== Candida albicans orf19.13072 (RNA-binding protein rnc1) ==

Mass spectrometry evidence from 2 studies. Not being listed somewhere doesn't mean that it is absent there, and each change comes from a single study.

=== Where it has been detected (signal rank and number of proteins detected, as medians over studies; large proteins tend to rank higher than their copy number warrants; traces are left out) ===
• cultured cells: rank 420 of 3300 (1 study)
• bone marrow-derived macrophages (Mus musculus with Candida albicans): rank 930 of 9300 (1 study)

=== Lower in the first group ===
• Candida albicans SC5314 cells | Lee medium vs YNB minimal medium | 1.6x (n=4)